Reticulocalbin-2 (RCN2), Homo sapiens (entries 1 to 238 of 953)

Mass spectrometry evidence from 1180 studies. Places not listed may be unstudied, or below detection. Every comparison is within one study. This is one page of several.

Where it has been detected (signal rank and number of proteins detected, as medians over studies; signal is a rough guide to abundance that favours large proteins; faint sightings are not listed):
stem cell-derived cerebral organoids: no. 180 of 5600 (1 study)
BeWo b30 cells: no. 150 of 4000 (1 study)
iPSC-derived neural cells: no. 340 of 8300 (1 study)
telencephalic organoids: no. 290 of 5900 (1 study)
neural retina: no. 120 of 810 (1 study)
double-positive cells: no. 320 of 5800 (1 study)
neural progenitor cells: no. 330 of 5700 (5 studies, 250 to 1600)
neural stem cells: no. 400 of 8400 (2 studies, 320 to 470)
germinal vesicle oocytes: no. 350 of 6000 (1 study)
451Lu cells: no. 280 of 4000 (1 study)
neurons: no. 380 of 5800 (1 study)
HGEK-16 gingival keratinocytes (Homo sapiens with Aggregatibacter aphrophilus): no. 290 of 3300 (1 study)
iPSC-derived midbrain progenitor cells: no. 410 of 6700 (1 study)
pluripotent stem cell-derived neurons: no. 330 of 4100 (1 study)
stem cell-derived islets: no. 370 of 4700 (1 study)
HGEK-16 gingival keratinocytes: no. 300 of 3100 (1 study)
HGEK-16 gingival keratinocytes (Homo sapiens with Aggregatibacter actinomycetemcomitans): no. 320 of 3300 (1 study)
skeletal muscle organoids: no. 170 of 920 (1 study)
WM239A cells: no. 510 of 7200 (1 study)
iPSC-derived neuronal cells: no. 530 of 7600 (1 study)
HGEK-16 gingival keratinocytes (Homo sapiens with Aggregatibacter aphrophilus with Aggregatibacter actinomycetemcomitans): no. 360 of 3300 (1 study)
iPSC-derived cardiac cells: no. 540 of 6800 (1 study)
1411H cells: no. 300 of 2100 (1 study)
U251 cells: no. 480 of 5400 (3 studies, 320 to 2600)
IMR-32 cells: no. 380 of 3200 (1 study)
Huh7 cells (Homo sapiens with Poliovirus): no. 290 of 1800 (1 study)
hESC-derived organoids: no. 590 of 7200 (1 study)
cortical neurons: no. 320 of 2200 (1 study)
HFFF-TERT fibroblasts (Homo sapiens with human cytomegalovirus): no. 530 of 5800 (1 study)
iPSC-derived cortical neurons: no. 520 of 5500 (2 studies, 370 to 680)
cultured breast cell line: no. 590 of 6900 (1 study)
Flp-In 293 cells: no. 620 of 7700 (1 study)
Huh7 cells (Homo sapiens with Dengue virus): no. 310 of 1800 (1 study)
astrocytes (Homo sapiens with Human immunodeficiency virus 1 with Severe acute respiratory syndrome coronavirus 2): no. 550 of 5600 (1 study)
cartilage chondrocytes: no. 420 of 3100 (1 study)
NT2-D1 cells: no. 530 of 4800 (1 study)
differentiated neural progenitor cells: no. 590 of 5900 (1 study)
cerebral organoids: no. 570 of 5400 (9 studies, middle half 500 to 720)
astrocytes (Homo sapiens with Severe acute respiratory syndrome coronavirus 2): no. 590 of 5600 (1 study)
2-cell embryo: no. 620 of 6100 (1 study)
cholangiocytes: no. 690 of 7500 (1 study)
OMM2.5 cells: no. 460 of 3400 (1 study)
colon cancer cells: no. 630 of 6100 (1 study)
retinal pigment epithelium: no. 690 of 7100 (1 study)
kidney organoids: no. 510 of 3800 (2 studies, 240 to 780)
bile duct: no. 560 of 4600 (1 study)
HFFF2 cells (Homo sapiens with Human betaherpesvirus 5): no. 700 of 6800 (1 study)
SGBS preadipocytes: no. 430 of 2600 (1 study)
Expi293F cells: no. 490 of 3400 (1 study)
HFFF2 cells: no. 700 of 6700 (1 study)
TT cells: no. 760 of 8100 (1 study)
HMC3 cells: no. 770 of 8100 (2 studies, 540 to 1000)
HEK293 Flp-In cells: no. 790 of 8400 (1 study)
SF188 cells: no. 470 of 2800 (1 study)
cardiac organoids: no. 660 of 5200 (2 studies, 280 to 1000)
adipose-derived stem cells: no. 510 of 3100 (1 study)
MAST109 cells: no. 870 of 8700 (1 study)
BT-20 cells: no. 730 of 6000 (2 studies, 680 to 780)
iPSC-derived dopaminergic neurons: no. 880 of 8800 (1 study)
A549-hACE2 cells: no. 780 of 6700 (1 study)
iPSC-derived retinal pigment epithelium: no. 840 of 7600 (1 study)
gastric cancer cell lines: no. 840 of 7500 (1 study)
cortical organoids: no. 670 of 4800 (5 studies, 180 to 820)
ovarian tumor: no. 840 of 7300 (3 studies, 790 to 1300)
CA1 region of hippocampus: no. 710 of 5300 (1 study)
dental pulp stem cells: no. 650 of 4400 (1 study)
pheochromocytoma cells: no. 590 of 3600 (1 study)
A549-hACE2 cells (Homo sapiens with Severe acute respiratory syndrome coronavirus 2): no. 810 of 6700 (1 study)
MCF7-TR cells: no. 560 of 3100 (1 study)
iPSC-derived midbrain dopaminergic neurons: no. 840 of 6800 (2 studies, 810 to 860)
iPSC-derived podocytes: no. 600 of 3400 (1 study)
Tig120 fibroblasts: no. 610 of 3500 (1 study)
NT2 cells: no. 820 of 6100 (2 studies, 220 to 1400)
SK-N-SH cells: no. 600 of 3300 (1 study)
embryonic stem cells: no. 890 of 7200 (5 studies, 580 to 1600)
breast cell lines: no. 520 of 2300 (1 study)
ERα-CALUX cells: no. 740 of 4700 (1 study)
LPS141 cells: no. 870 of 6600 (1 study)
LM2 cells: no. 920 of 7400 (1 study)
HFFF-TERT fibroblasts (Homo sapiens with Human betaherpesvirus 5): no. 900 of 7000 (2 studies, 860 to 940)
entorhinal cortex: no. 750 of 4800 (1 study)
iPSC-derived astrocytes (Homo sapiens with JC polyomavirus): no. 950 of 7600 (1 study)
patient-derived glioblastoma cells: no. 700 of 4100 (1 study)
iPSC-derived cardiomyocyte differentiation culture: no. 720 of 4400 (1 study)
blastocyst: no. 840 of 5800 (1 study)
Ishikawa cells: no. 810 of 5400 (2 studies, 550 to 1100)
iPS cells: no. 640 of 3400 (5 studies, 610 to 1000)
Mast97 cells: no. 1000 of 8700 (1 study)
BT40 cells: no. 760 of 4600 (1 study)
HSMM-C3 cells: no. 720 of 4100 (1 study)
testis: no. 700 of 3900 (2 studies, 660 to 740)
perirhinal cortex: no. 790 of 4900 (1 study)
MCF7 and T47D cells: no. 970 of 7400 (1 study)
dermal lymphatic endothelial cells: no. 770 of 4600 (1 study)
LGG275 astrocytoma cells: no. 830 of 5300 (1 study)
C-28/I2 cells: no. 700 of 3800 (1 study)
pancreatic duct-like organoids: no. 820 of 5200 (2 studies, 570 to 1100)
osteosarcoma cells: no. 960 of 7100 (1 study)
lentoid bodies: no. 1100 of 8700 (1 study)
SU.86.86 cells: no. 1000 of 7900 (1 study)
COR-L24 cells: no. 1100 of 8500 (1 study)
renal proximal tubular epithelial cells: no. 1000 of 7500 (1 study)
neural stem cell spheroids: no. 600 of 2600 (1 study)
iPSC-derived cardiomyocytes: no. 800 of 4600 (8 studies, middle half 470 to 1200)
renal proximal tubular epithelial cells (Homo sapiens with BK polyomavirus): no. 1000 of 7500 (1 study)
Huh7 cells (Homo sapiens with Zika virus): no. 510 of 1800 (1 study)
HAP1 cells: no. 1000 of 7000 (12 studies, middle half 840 to 1500)
1BR3-hTERT cells: no. 1000 of 7400 (1 study)
synovial fibroblasts: no. 770 of 4100 (2 studies, 320 to 1200)
iPSC-derived skeletal muscle cells: no. 410 of 1200 (1 study)
SCC61 cells: no. 700 of 3300 (1 study)
CHLA-266 cells: no. 640 of 2700 (1 study)
SK-N-SH cells (Homo sapiens with Japanese encephalitis virus): no. 690 of 3200 (1 study)
glioblastoma stem cells: no. 660 of 2900 (2 studies, 370 to 960)
KGN cells: no. 790 of 4100 (3 studies, 730 to 1600)
GP2d cells: no. 980 of 6200 (1 study)
NB1 cells: no. 1100 of 8300 (2 studies, 950 to 1300)
pluripotent stem cells: no. 940 of 5600 (1 study)
luminal progenitor cells: no. 960 of 5800 (1 study)
SH-SY5Y cells: no. 1100 of 7100 (14 studies, middle half 810 to 1100)
RH36 cells: no. 820 of 4300 (1 study)
iPSC-derived neurons: no. 1000 of 6800 (6 studies, 400 to 1800)
induced pluripotent stem cells: no. 1100 of 7300 (18 studies, middle half 660 to 1400)
iPSC-derived myoblasts: no. 960 of 5700 (1 study)
HEK293 cells: no. 970 of 5700 (48 studies, middle half 690 to 1500)
fibroblasts (Homo sapiens with Murine respirovirus): no. 1100 of 7300 (1 study)
glioblastoma cells: no. 910 of 5000 (6 studies, 460 to 2200)
Huh7 cells (Homo sapiens with MERS coronavirus): no. 1100 of 6900 (1 study)
induced hepatocytes: no. 990 of 5900 (1 study)
SK-MEL-28 cells: no. 1100 of 7000 (2 studies, 1000 to 1100)
MKN cells: no. 610 of 2200 (1 study)
coronary artery smooth muscle cells: no. 780 of 3600 (2 studies, 780 to 790)
HBLAK cells: no. 640 of 2400 (1 study)
granulosa cells: no. 830 of 4000 (4 studies, 630 to 990)
midbrain organoids: no. 860 of 4400 (2 studies, 210 to 1500)
high-grade glioma: no. 770 of 3500 (2 studies, 700 to 830)
medulloblastoma: no. 1200 of 7700 (2 studies, 690 to 1600)
N/TERT-1 keratinocytes: no. 1100 of 6900 (1 study)
bone marrow stromal stem cells: no. 800 of 3700 (1 study)
naive pluripotent stem cells: no. 860 of 4300 (1 study)
SK-N-SH cells (Homo sapiens with West Nile virus): no. 750 of 3200 (1 study)
teratoma: no. 770 of 3400 (1 study)
prostate cancer cells: no. 1200 of 8400 (2 studies, 990 to 1400)
iPSC-derived astrocytes: no. 1100 of 6800 (4 studies, 560 to 1700)
RPE1 cells: no. 910 of 4600 (3 studies, 870 to 1100)
A549-ACE2 cells: no. 1000 of 5700 (3 studies, 1000 to 1200)
lung microvascular endothelial cells: no. 920 of 4600 (1 study)
myoblasts (Homo sapiens with Zika virus): no. 780 of 3300 (1 study)
HEK293T cells (Homo sapiens with Severe acute respiratory syndrome coronavirus 2): no. 990 of 5200 (1 study)
amnion: no. 630 of 2100 (1 study)
SNU-C5 cells (Homo sapiens with Escherichia coli): no. 1300 of 9100 (1 study)
JSQ-3 cells: no. 790 of 3300 (1 study)
KBM-7 cells: no. 1200 of 7500 (1 study)
bone marrow mesenchymal progenitor cells: no. 820 of 3500 (1 study)
Ewing sarcoma cells: no. 1200 of 7300 (1 study)
skull: no. 1000 of 5100 (1 study)
Huh7 xenograft tumor (Homo sapiens with Mus musculus): no. 940 of 4400 (1 study)
fibroblasts (Homo sapiens with human cytomegalovirus): no. 1200 of 6600 (1 study)
substantia nigra: no. 810 of 3200 (4 studies, 620 to 1900)
SEM cells: no. 1300 of 8100 (1 study)
GAMG cells: no. 1200 of 7000 (2 studies, 1100 to 1300)
HFF-1 cells (Homo sapiens with Human betaherpesvirus 5): no. 1000 of 5100 (1 study)
SK-N-BE(2) cells: no. 1100 of 5600 (1 study)
MKN45 cells: no. 720 of 2400 (1 study)
meibomian gland carcinoma cells: no. 890 of 3800 (1 study)
gingival epithelial cells: no. 490 of 1100 (1 study)
OMM2.3 cells: no. 840 of 3300 (1 study)
MNT-1 cells: no. 1100 of 5800 (2 studies, 1000 to 1200)
dorsolateral prefrontal cortex: no. 780 of 2800 (1 study)
A549-ACE2 cells (Homo sapiens with Severe acute respiratory syndrome coronavirus 2): no. 1100 of 5700 (3 studies, 990 to 1200)
MelJuSo cells: no. 1000 of 5000 (2 studies, 790 to 1300)
urothelial cells: no. 1300 of 7500 (1 study)
Huh7 cells: no. 1200 of 7000 (12 studies, middle half 940 to 1600)
lymph node: no. 660 of 2000 (1 study)
NCI-H1568 cells: no. 1300 of 7200 (1 study)
CuFi-5 cells: no. 900 of 3700 (1 study)
HFFF-TERT fibroblasts: no. 1200 of 6900 (2 studies, 1100 to 1400)
glioblastoma tumor: no. 840 of 3100 (1 study)
A375R cells: no. 1100 of 5600 (1 study)
KCNR cells: no. 1400 of 8700 (1 study)
NALM-6 cells: no. 1400 of 8100 (1 study)
A375 cells: no. 1100 of 5800 (15 studies, middle half 910 to 1700)
PEO1 cells: no. 1200 of 6300 (1 study)
SNU-C5 cells: no. 1400 of 8000 (1 study)
SK-HEP-1 cells: no. 920 of 3600 (1 study)
HMy2.C1R cells: no. 1300 of 7700 (1 study)
intestinal epithelial cell monolayers: no. 1100 of 5500 (1 study)
glioma stem cells: no. 1300 of 7000 (3 studies, 260 to 3300)
HEK293T cells: no. 1100 of 5300 (44 studies, middle half 750 to 1500)
OV231 cells: no. 1300 of 7200 (1 study)
Huh7 cells (Homo sapiens with Severe acute respiratory syndrome coronavirus 2): no. 1200 of 5900 (2 studies, 1100 to 1300)
lymphoma cell lines: no. 1500 of 9100 (1 study)
fibroblasts: no. 1200 of 5700 (6 studies, 600 to 1800)
mesenchymal stem cells: no. 1100 of 4800 (4 studies, 820 to 1300)
A2780 cells: no. 1200 of 6100 (4 studies, 800 to 2400)
HFFF-TERT fibroblasts (Homo sapiens with Vaccinia virus): no. 1300 of 6900 (2 studies, 1100 to 1500)
U2OS cells: no. 1100 of 5000 (17 studies, middle half 970 to 1500)
SK-N-BE(2) cells (Homo sapiens with Human alphaherpesvirus 3): no. 1200 of 5600 (1 study)
A549 cells (Homo sapiens with Human adenovirus C serotype 5): no. 1200 of 5600 (1 study)
Huh7 cells (Homo sapiens with SARS coronavirus): no. 1300 of 6500 (1 study)
premotor cortex: no. 950 of 3700 (1 study)
SK-N-BE(2)-C cells: no. 1100 of 4700 (1 study)
prostate tumor orthograft (Homo sapiens with Mus musculus): no. 810 of 2700 (1 study)
brown adipocytes: no. 870 of 3100 (1 study)
SK-MEL-2 cells: no. 1300 of 6600 (1 study)
H226 cells: no. 890 of 3100 (1 study)
enteroids: no. 1300 of 6300 (1 study)
Panc-1 cells: no. 1200 of 5600 (8 studies, middle half 1100 to 1600)
A549-ACE2 cells (Homo sapiens with Severe acute respiratory syndrome-related coronavirus): no. 1200 of 5700 (1 study)
cancer cell lines: no. 1300 of 6900 (2 studies, 990 to 1700)
Calu-3 cells: no. 1400 of 7400 (2 studies, 1300 to 1500)
urothelial cells (Homo sapiens with BK polyomavirus): no. 1400 of 7500 (1 study)
sperm: no. 940 of 3300 (8 studies, middle half 820 to 1100)
hTERT RPE-1 cells: no. 1400 of 7100 (3 studies, 970 to 1800)
HFF-1 cells: no. 1200 of 5400 (3 studies, 1000 to 1300)
TEX cells: no. 1300 of 6800 (1 study)
articular chondrocytes: no. 1400 of 7200 (1 study)
H9 embryonic stem cells: no. 1100 of 4600 (1 study)
bronchial epithelial cells: no. 1100 of 4600 (2 studies, 790 to 1500)
SK-N-SH cells (Homo sapiens with Severe acute respiratory syndrome coronavirus 2): no. 1100 of 4600 (1 study)
hippocampus: no. 1100 of 4100 (4 studies, 660 to 2100)
middle temporal gyrus: no. 960 of 3200 (1 study)
KARPAS-45 cells: no. 970 of 3400 (1 study)
mammary xenograft tumor (Homo sapiens with Mus musculus): no. 1500 of 8100 (1 study)
vertebra: no. 1300 of 5700 (1 study)
HCT116 cells: no. 1200 of 5100 (34 studies, middle half 950 to 1600)
T-REx-293 cells: no. 1400 of 7100 (2 studies, 1000 to 1800)
cytotrophoblast progenitor cells: no. 910 of 2900 (1 study)
HPNE cells: no. 1200 of 4900 (1 study)
HUVEC: no. 1400 of 6500 (5 studies, 540 to 2400)
SQ20B cells: no. 960 of 3200 (1 study)
A549 cells (Homo sapiens with Simian adenovirus Y25 with Severe acute respiratory syndrome coronavirus 2): no. 1400 of 6400 (1 study)
Caco-2 cells (Homo sapiens with Severe acute respiratory syndrome coronavirus 2): no. 1200 of 5100 (4 studies, 800 to 2600)
HPAC cells: no. 1100 of 4100 (2 studies)
MEL202 R625G-DEG cells: no. 1500 of 7900 (1 study)
frontal lobe: no. 930 of 3000 (1 study)
bone marrow mesenchymal stromal cells: no. 1200 of 4800 (2 studies, 1000 to 1300)
SeAx cells: no. 1000 of 3500 (1 study)